Title: Plasma lipids of female EAE mice on a lauric acid-rich diet versus normal chow

Female mice were fed either a lauric acid-rich diet or normal chow for two weeks. They were then immunised with MOG35-55 in complete Freund's adjuvant plus pertussis toxin to induce experimental autoimmune encephalomyelitis, a model of multiple sclerosis. Both groups received vehicle by gavage every 12 hours, as controls for dimethyl fumarate treatment, and plasma was collected at day 28 for LC-MS/MS lipidomics.

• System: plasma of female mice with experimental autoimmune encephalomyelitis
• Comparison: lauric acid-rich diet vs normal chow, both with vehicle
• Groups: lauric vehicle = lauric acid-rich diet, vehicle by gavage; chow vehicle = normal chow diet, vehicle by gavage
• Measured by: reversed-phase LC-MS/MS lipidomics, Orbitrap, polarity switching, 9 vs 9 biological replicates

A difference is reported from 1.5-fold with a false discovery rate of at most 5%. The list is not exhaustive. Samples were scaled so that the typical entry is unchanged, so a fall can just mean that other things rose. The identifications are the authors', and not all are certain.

Of 646 compounds compared, 222 were higher and 148 lower in “lauric vehicle” than in “chow vehicle”.

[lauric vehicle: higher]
Name	Factor	Consistent replicates
TG 36:0	5600×	9/9
TG 38:0	4200×	9/9
TG 40:0	2000×	9/9
LPC 12:0	980×	9/9
TG 34:0	980×	9/9
PC 26:0	800×	9/9
TG 42:0	680×	9/9
PC 12:0_12:0	470×	9/9
TG 42:2	390×	9/9
TG 42:1	350×	9/9
PC 28:0	320×	9/9
TG 38:1	260×	9/9
PC 28:1	240×	9/9
PE 30:0	240×	9/9
TG 44:1	220×	9/9
TG 46:6	220×	9/9
TG 32:0	220×	9/9
TG 48:6	210×	9/9
TG 39:0	200×	9/9
TG 44:0	190×	9/9
PC 32:4	170×	9/9
SM 30:1;O2	150×	9/9
TG 40:2	140×	9/9
TG 37:0	130×	9/9
SM 30:0;O2	110×	9/9
SM 30:2;O2	110×	9/9
PC 30:2	100×	9/9
HexCer 18:0;O3/14:0;O	99×	9/9
TG 46:5	85×	9/9
TG 46:1	84×	9/9
PC 27:0	67×	9/9
TG 41:1	65×	9/9
TG 44:2	55×	9/9
SM 28:1;O2	52×	9/9
PI 12:0_16:0	48×	9/9
PC 30:1	47×	9/9
TG 35:0	46×	9/9
SM 28:0;O2	43×	9/9
SM 29:1;O2	42×	9/9
PI 16:0_14:1	36×	9/9
TG O-46:0	34×	9/9
PC 26:1	33×	9/9
TG 46:0	31×	9/9
HexCer 18:1;O2/14:0	30×	9/9
TG 40:3	30×	9/9
HexCer 18:0;O3/12:0;O	28×	9/9
PC 22:0	28×	9/9
PC 29:1	27×	9/9
LNAPE 22:2	27×	9/9
PI 16:0_20:3	25×	9/9
PI 18:0_20:2	25×	9/9
PC 28:2	25×	9/9
Cer 18:0;O3/14:0;O	22×	9/9
TG 41:0	20×	9/9
PC O-28:0	20×	9/9
PC 34:6	19×	9/9
TG 43:0	18×	9/9
PI 14:0_20:4	18×	9/9
CE 14:0	17×	9/9
LNAPE 28:0	17×	9/9
TG 48:1	16×	9/9
PC 29:0	16×	9/9
TG O-48:1	16×	9/9
SM 32:0;O2	15×	9/9
PI 14:0_16:0	15×	9/9
PI 18:0_20:3	15×	9/9
PI 18:1_20:3	14×	9/9
PC 30:0	14×	9/9
Cer 18:1;O2/14:0	14×	9/9
PC O-26:0	14×	9/9
PC 16:0_20:3	13×	9/9
TG 44:3	13×	9/9
TG 46:3	13×	9/9
PE 14:0_20:4	13×	9/9
PE 32:1	12×	9/9
CAR 12:0	12×	9/9
PI 14:0_18:2	12×	9/9
PC 20:0_20:3	12×	9/9
SM 31:1;O2	11×	9/9
TG 43:1	11×	9/9
PI 32:1	11×	9/9
LPC 10:0	11×	9/9
TG O-48:0	11×	9/9
PG 14:0_16:0	11×	9/9
LPC 14:1	10×	9/9
LNAPE 32:0	10×	9/9
PC 32:3	9.8×	9/9
PI 18:0_22:5	9.3×	9/9
TG 45:1	9.3×	9/9
LPC 14:0	9.2×	9/9
TG 41:2	9.1×	9/9
PS 38:6	9×	9/9
PC 34:4	8.2×	9/9
CE 24:3	8.2×	9/9
PC 32:1	7.9×	9/9
SM 32:1;O2	7.8×	9/9
TG 12:0_16:0_22:6	7.6×	9/9
PE 32:2	7.4×	9/9
PE 30:1	7.3×	9/9
LPC 22:3	7.2×	9/9
LPI 20:3	7×	9/9
TG 47:5	6.9×	9/9
SM 32:2;O2	6.9×	9/9
PC 20:4_22:5	6.7×	9/9
TG 43:2	6.4×	9/9
PC 40:5	6.3×	9/9
PC 22:5_22:6	6.2×	9/9
PC 32:2	6.1×	9/9
PC 31:1	6.1×	9/9
TG 47:1	6×	9/9
PI 34:1	5.5×	9/9
PC 18:0_22:3	5.5×	9/9
PE 16:1_18:1	5.4×	9/9
PE O-16:1_20:3	5.3×	9/9
LPI 18:1	5.1×	9/9
LPC 24:3	5.1×	9/9
PE 40:5	5×	9/9
TG 45:2	5×	9/9
LNAPE 34:2	4.9×	9/9
LNAPE 16:1/N-18:0	4.9×	9/9
PC O-16:0_20:3	4.8×	9/9
PC 18:0_18:1	4.7×	9/9
PG 18:1_18:1	4.7×	9/9
LPC 22:5	4.6×	9/9
LNAPE 42:5	4.6×	9/9
PC 18:1_22:5	4.6×	9/9
PC 16:0_22:4	4.6×	9/9
PC O-30:0	4.4×	9/9
PC 38:1	4.4×	9/9
PI 18:0_18:1	4.3×	9/9
PC 38:2	4.2×	9/9
PC O-36:6	4.1×	9/9
PC 34:5	4.1×	9/9
PI 18:1_18:1	4×	9/9
PG 14:0_18:1	3.9×	9/9
LNAPE 20:1/N-20:0	3.8×	9/9
PC O-34:4	3.8×	9/9
PC 20:2_22:5	3.6×	9/9
Cer 18:0;O3/22:1	3.4×	9/9
PE 16:0_22:5	3.4×	9/9
Cer 18:0;O2/23:0	3.4×	9/9
PC 18:1_18:1	3.3×	9/9
LPE 22:5	3.3×	9/9
LNAPE 18:1/N-20:0	3.3×	9/9
TG O-50:1	3.2×	9/9
PC 37:1	3.1×	9/9
PI 16:0_16:0	3.1×	8/9
TG 66:2	3.1×	9/9
HexCer 18:1;O2/22:1	3.1×	9/9
TG O-50:0	2.9×	9/9
LPC 16:1	2.8×	8/9
TG 64:1	2.8×	9/9
Cer 18:0;O3/16:0	2.8×	9/9
PC 39:1	2.8×	9/9
PC O-18:0_20:3	2.7×	9/9
SL 17:0;O/16:1	2.7×	8/9
TG 68:2	2.7×	9/9
PC O-18:1_22:5	2.6×	9/9
TG 70:2	2.6×	9/9
Cer 18:1;O2/16:0	2.6×	9/9
TG 64:2	2.5×	8/9
LNAPE 18:1/20:1	2.5×	9/9
LPC 20:3/0:0	2.5×	9/9
PC O-32:2	2.4×	9/9
PC 42:2	2.4×	9/9
Cer 18:0;O3/20:0	2.4×	9/9
SM 32:1;O3	2.4×	9/9
LPC 20:2	2.4×	8/9
HexCer 18:1;O2/16:0	2.3×	9/9
TG 47:2	2.3×	8/9
CAR 14:0	2.3×	9/9
NAPE 22:5_18:0	2.3×	9/9
PC 16:0_22:5	2.3×	9/9
TG 48:0	2.3×	9/9
PE 34:1	2.2×	9/9
PC O-41:1	2.2×	9/9
Cer 18:0;O3/24:0	2.2×	9/9
PC 41:5	2.2×	9/9
PC 18:1_22:0	2.2×	9/9
Cer 18:0;O2/16:0	2.2×	9/9
LNAPE 20:2/N-20:0	2.1×	9/9
Cer 18:0;O2/24:0	2.1×	9/9
PC 35:1	2.1×	9/9
HexCer 18:1;O2/23:0	2.1×	9/9
PC O-39:3	2×	9/9
LNAPE 18:1/21:0	2×	9/9
LPC 21:1	2×	9/9
PC 24:0_18:1	2×	9/9
TG 49:1	2×	8/9
PC O-20:0_22:5	1.9×	9/9
PC 38:3	1.9×	9/9
Cer 18:0;O3/16:0;O	1.9×	9/9
PE 18:0_18:1	1.9×	9/9
TG 14:0_16:0_22:6	1.9×	8/9
PC 39:2	1.9×	9/9
PC 39:3	1.8×	9/9
Cer 18:0;O3/21:0	1.8×	9/9
Cer 18:0;O3/24:1;O	1.8×	9/9
PC 16:0_18:3	1.8×	9/9
PC 33:1	1.8×	9/9
Cer 20:0;O3/24:0	1.8×	9/9
TG 60:1	1.8×	8/9
PC 20:1_22:5	1.8×	9/9
Cer 18:0;O2/24:1	1.8×	9/9
Cer 18:1;O2/20:0	1.8×	9/9
PG 20:4_22:5	1.7×	8/9
Cer 18:0;O3/22:0	1.7×	9/9
HexCer 18:0;O3/16:0	1.7×	9/9
HexCer 18:1;O2/24:1	1.7×	9/9
Cer 18:0;O2/22:0	1.7×	8/9
LPC 17:1	1.7×	8/9
Cer 18:0;O3/24:0;O	1.7×	9/9
HexCer 18:0;O3/24:0	1.6×	9/9
PC O-38:1	1.6×	8/9
HexCer 18:1;O2/24:2	1.6×	9/9
Cer 18:0;O3/23:0;O	1.6×	9/9
TG 50:2	1.6×	9/9
PC 18:0_22:4	1.6×	9/9
HexCer 18:0;O3/23:0	1.6×	9/9
PC 34:1	1.5×	9/9
PC O-16:0_22:5	1.5×	9/9
HexCer 18:1;O2/20:0	1.5×	9/9

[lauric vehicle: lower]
Metabolite	Factor	Consistent replicates
TG 62:14	880×	9/9
TG 58:12	700×	9/9
TG 64:13	340×	9/9
TG 64:14	310×	9/9
TG 62:13	290×	9/9
TG 18:2_18:3_18:3	150×	9/9
TG 58:10	150×	9/9
SE 28:1/22:6	54×	9/9
TG 56:9	50×	9/9
TG 64:16	38×	9/9
TG 56:10	35×	9/9
SE 28:1/20:4	35×	9/9
PE O-18:3_18:2	24×	9/9
TG 64:12	22×	9/9
TG O-56:4	21×	9/9
CE 24:5	17×	9/9
TG O-22:1_18:1_18:2	16×	9/9
PC O-44:8	15×	9/9
TG 57:8	14×	9/9
PC O-42:8	14×	9/9
TG 18:2_18:2_23:0	13×	9/9
TG 62:11	12×	9/9
TG 51:5	12×	9/9
TG 52:6	11×	9/9
TG 60:10	11×	9/9
PC O-40:9	11×	9/9
TG 54:8	9.6×	9/9
ST 28:1;O;S	9.4×	9/9
TG 57:9	9.4×	9/9
PI 18:2_18:2	9×	9/9
TG 68:5	8.4×	9/9
PE O-19:0_18:2	8.1×	9/9
CE 24:4	8×	9/9
TG 58:8	7.6×	9/9
TG 64:11	7.5×	9/9
SE 28:2/20:4	7.4×	9/9
PC O-18:2_20:4	7.4×	9/9
TG 51:4	7.4×	9/9
SE 29:1/20:4	7.3×	9/9
TG 54:7	6.9×	9/9
ST 29:1;O;S	6.6×	9/9
TG 68:6	6.6×	9/9
SE 28:1/18:1	6.4×	9/9
TG 16:0_18:2_20:4	6.4×	9/9
TG 67:4	6.4×	9/9
PC O-20:2_20:4	6.3×	9/9
PC 17:0_22:6	6.3×	9/9
ST 28:2;O;S	6×	9/9
TG O-18:0_16:0_18:2	6×	8/9
TG 52:5	5.8×	9/9
PE O-20:1_22:6	5.8×	9/9
FA 18:2	5.7×	9/9
TG 53:5	5.6×	9/9
TG 60:4	5.6×	9/9
TG 70:5	5.6×	9/9
TG 62:10	5.6×	9/9
PE O-38:4	5.6×	9/9
TG 62:4	5.6×	9/9
PG 18:2_18:2	5.4×	9/9
TG 17:1_18:2_18:2	5.4×	9/9
TG 66:5	5.4×	9/9
PE O-16:0_18:2	5.3×	9/9
PE O-18:1_22:6	5.2×	9/9
CL 18:2_18:2_18:2_18:2	5.2×	9/9
PC O-22:2_20:4	5×	9/9
TG 61:3	4.9×	9/9
TG 16:0_18:1_22:6	4.8×	9/9
TG 70:6	4.8×	9/9
TG 60:3	4.8×	9/9
TG O-58:3	4.6×	9/9
SE 29:1/18:2	4.6×	9/9
PE O-20:1_20:4	4.5×	9/9
PI 18:2_20:4	4.5×	9/9
CAR 16:2	4.4×	9/9
CAR 14:2	4.4×	9/9
SE 28:1/20:3	4.4×	9/9
LNAPE 40:6	4.3×	9/9
TG 62:8	4.3×	9/9
PI 17:0_20:4	4.2×	9/9
TG 18:1_18:2_23:0	4.2×	9/9
TG 55:6	4.1×	9/9
TG 60:8	4.1×	9/9
TG O-54:2	4.1×	8/9
PC 20:4_24:4	3.9×	9/9
PE O-18:0_22:4	3.9×	9/9
TG 53:4	3.8×	9/9
PI 18:1_18:2	3.8×	9/9
LPC O-24:2	3.7×	9/9
PE O-18:1_18:2	3.7×	9/9
PC O-35:2	3.7×	9/9
TG 57:7	3.6×	9/9
PC 37:4	3.6×	9/9
DLCL 18:2_18:2	3.6×	9/9
PE 38:6	3.6×	9/9
PE 40:4	3.6×	9/9
TG 60:9	3.5×	9/9
PC O-18:0_18:2	3.5×	9/9
SM 41:3;2O	3.4×	9/9
PC 37:6	3.4×	9/9
PE O-22:2_22:6	3.4×	9/9
CE 20:5	3.3×	9/9
LNAPE 42:6	3.3×	9/9
TG 64:4	3.2×	9/9
TG 57:3	3.2×	9/9
PE 17:0_18:2	3.2×	9/9
PC O-36:5	3.2×	9/9
TG 66:4	3.1×	9/9
PE 40:6	3.1×	9/9
TG 50:1	3.1×	9/9
PE O-16:1_22:6	3.1×	9/9
PC O-22:0_20:4	3×	9/9
PG 18:2_20:4	3×	9/9
PC O-36:0	3×	9/9
PC O-44:4	2.9×	9/9
TG O-60:2	2.9×	8/9
TG 59:7	2.9×	9/9
TG 51:3	2.9×	9/9
PE O-16:1_18:2	2.9×	9/9
PC 39:7	2.9×	9/9
PE O-18:2_18:2	2.8×	9/9
TG 59:5	2.8×	9/9
PG 20:4_20:4	2.7×	9/9
PC O-38:2	2.7×	9/9
TG 64:10	2.7×	9/9
LPE 17:0	2.7×	9/9
PC O-34:2	2.6×	9/9
PC O-18:0_22:6	2.6×	9/9
CE 17:0	2.6×	9/9
TG 58:7	2.6×	9/9
PC 20:2_20:4	2.6×	9/9
PE O-18:1_20:4	2.6×	9/9
TG O-56:2	2.5×	8/9
PC O-34:3	2.5×	9/9
SM 42:3;2O	2.5×	9/9
TG 68:4	2.5×	9/9
PC 41:6	2.5×	9/9
PC 20:4_22:4	2.5×	9/9
PC O-42:6	2.5×	9/9
TG 59:2	2.4×	9/9
TG 57:2	2.4×	9/9
PE O-18:1_22:4	2.3×	9/9
PC 41:7	2.3×	9/9
PC O-40:7	2.3×	9/9
PC 16:0_22:6	2.3×	9/9
TG 54:4	2.3×	9/9
TG 60:7	2.2×	9/9
PE O-18:0_16:0	2.2×	9/9
TG O-56:1	2.2×	8/9

The lipids that rise are mostly built from short saturated chains such as lauric (12:0) and myristic (14:0) acid. Examples are TG 36:0, TG 38:0, LPC 12:0 and PC 12:0_12:0, which matches the diet's main fat. The lipids that fall are mainly very polyunsaturated triglycerides and sterol esters, which probably reflect fatty acids and plant sterols supplied by chow; the same pattern is seen in lauric-fed mice given dimethyl fumarate.